# Alg3 – Dol-P-Man:Man(5)GlcNAc(2)-PP-Dol alpha-1,3-mannosyltransferase, Mus musculus

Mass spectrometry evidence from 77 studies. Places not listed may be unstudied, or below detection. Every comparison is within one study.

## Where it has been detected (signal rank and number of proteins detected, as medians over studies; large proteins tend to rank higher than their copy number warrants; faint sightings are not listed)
pancreas; rank 2000 of 7400 (2 studies, 1100 to 2900)
immortalized macrophages; rank 1600 of 4900 (1 study)
Hepa 1-6 cells; rank 2000 of 4500 (1 study)
liver-recruited macrophages; rank 2200 of 4600 (1 study)
spinal cord stem cell cultures; rank 3200 of 7700 (1 study)
Paneth cells; rank 2500 of 4600 (1 study)
Paneth cells (Mus musculus with Salmonella enterica); rank 2600 of 4600 (1 study)
intestinal epithelial cells; rank 3400 of 7300 (1 study)
NSC-34 cells; rank 3200 of 6300 (1 study)
liver; rank 3600 of 7600 (10 studies, middle half 3300 to 3800)
retina; rank 3300 of 6100 (2 studies, 1300 to 5400)
cultured microglia; rank 3800 of 7000 (1 study)
kidney tubules; rank 3600 of 6100 (2 studies, 3200 to 4000)
splenic red pulp macrophages; rank 3800 of 6400 (1 study)
pancreatic islets; rank 4300 of 8500 (2 studies, 3700 to 5000)
colon; rank 4600 of 9400 (2 studies)
kidney; rank 4000 of 7000 (2 studies, 3000 to 5000)
cardiomyocytes; rank 3600 of 5500 (1 study)
CD8+ T cells; rank 4100 of 6900 (4 studies, 3700 to 4900)
lung; rank 4900 of 9400 (2 studies, 4200 to 5500)
heart; rank 3900 of 6000 (1 study)
colon epithelial cells; rank 4000 of 6200 (2 studies, 3100 to 4900)
peritoneal macrophages; rank 4200 of 6800 (1 study)
bone marrow-derived macrophages; rank 4000 of 6200 (2 studies, 4000 to 4100)
gonadal white adipocytes; rank 4500 of 7600 (1 study)
brain endothelial cells; rank 4400 of 7200 (1 study)
large intestine; rank 4500 of 7300 (1 study)
N9 microglia; rank 4200 of 6300 (1 study)
mini-oocytes; rank 4100 of 6000 (1 study)
IMG microglial cells; rank 4700 of 7700 (2 studies, 4500 to 4900)
stomach; rank 4600 of 7100 (1 study)
cortical astrocytes; rank 4500 of 6500 (1 study)
pancreatic cancer cells; rank 4800 of 7100 (1 study)
MIN6 cells; rank 5200 of 8300 (1 study)
C2C12 cells; rank 4800 of 7200 (1 study)
Th2 cells; rank 4900 of 7200 (1 study)
BV-2 cells; rank 5300 of 8100 (1 study)
testis; rank 5000 of 7200 (1 study)
spinal cord macrophages; rank 5400 of 8400 (1 study)
embryonic fibroblasts; rank 5600 of 8200 (5 studies, 3800 to 5800)
spleen; rank 5800 of 8600 (3 studies, 5300 to 5800)
kidney glomerulus; rank 6100 of 8800 (1 study)
glomeruli; rank 6400 of 9700 (1 study)
primary neurons; rank 6300 of 9200 (1 study)

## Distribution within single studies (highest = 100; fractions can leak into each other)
fractions of 4T1 cells: motile vesicles 100, 2800 g pellet 80, blebbisomes 43, large extracellular vesicles 21, down to small extracellular vesicles 3

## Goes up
rapamycin vs no rapamycin, both with anti-IgM + anti-CD40 + IL-4 [primary B cells from mouse lymph nodes, activated in culture]: 3.7× (n=3)
activated vs naive [primary B cells from mouse lymph nodes]: 2.8× (n=3)
LPS and IL-4 (24 h) vs naive [CD19+ B cells sorted from lymph nodes of adult C57BL/6 mice]: 1.8× (n=3)
Compound 27 Elovl1 inhibitor (7 days) vs vehicle [membrane fraction of bone marrow cells from INR leukemic mice co-cultured with bone marrow endothelial cells]: 1.6× (n=3)
CD3/CD28 activation for 24 h vs non-stimulated, empty vector [primary CD4+ T cells from mice transduced with an empty vector]: 2× (n=4)
CD3/CD28 activation for 48 h vs non-stimulated, empty vector [primary CD4+ T cells from mice transduced with an empty vector]: 2× (n=4)
Usp30 knockout vs wild type, both restimulated with anti-CD3 for 4.5 h [in vitro activated cytotoxic T lymphocytes from mouse, maintained in IL-2]: 1.6× (n=4)
CYLD-deficient vs wild-type, day 4 of reprogramming [mouse embryonic fibroblasts and early iPSC colonies during reprogramming with Yamanaka factors]: 1.9× (n=3)
2iL to serum/LIF for 1 day vs 2iL [mouse E14Tg2a embryonic stem cells]: 1.7× (n=3)
LPS (6 h) vs untreated, in MARCKS knockout cells [immortalized mouse macrophages with CRISPR MARCKS knockout]: 2.1× (n=3)
liver-specific Lonp1 knockout vs wild type [liver of mice]: 2× (n=3)
hepatocyte-specific Atg7 knockout vs control [cytoplasmic fraction of livers from 3-month-old C57BL/6 mice]: 2.2×
hepatocyte Atg7 knockout with p62 S351A vs control [cytoplasmic fraction of livers from 3-month-old C57BL/6 mice]: 2×
hepatocyte Atg7 knockout with p62 T352A vs control [cytoplasmic fraction of livers from 3-month-old C57BL/6 mice]: 1.7×
4F mini-oocytes (day 21) vs in vivo fully grown oocytes [oocyte-like cells (mini-oocytes) induced in culture from mouse embryonic stem cells vs fully grown oocytes collected from ovaries of mice]: 2× (n=3)
cycloheximide vs control [mouse NIH/3T3 fibroblasts]: quantified only in Cycloheximide (n=4)
zygotene vs leptotene spermatocytes [sorted male germ cells from mouse testis]: 3.2× (n=3)

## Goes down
quizartinib (24 h) vs untreated [mouse Ba/F3 cells expressing FLT3-ITD with the insertion in the tyrosine kinase domain]: 2.2× (n=4)
4 weeks vs 1 week of age [brain of C57BL/6J mice]: 2.2× (n=9)
Acly shRNA knockdown vs control [mouse C3H10T1/2 cells]: 2.4× (n=3)
48 h vs 0 h [mouse embryonic stem cell-derived gastruloids]: 1.5× (n=3)
Psmb7 knockout vs ROSA control knockout, untreated [RAW264.7-Dox-Cas9 mouse macrophage cells with Cas9 induced by doxycycline]: 1.5× (n=3)
exercise training vs sedentary [triceps muscle of mice]: 1.7× (n=5)

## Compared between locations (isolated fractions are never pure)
MoVes vs small EVs [extracellular vesicles from mouse 4T1 breast cancer cells]: 34× higher (n=3)
MoVes vs large EVs [extracellular vesicles from mouse 4T1 breast cancer cells]: 3.3× higher (n=3)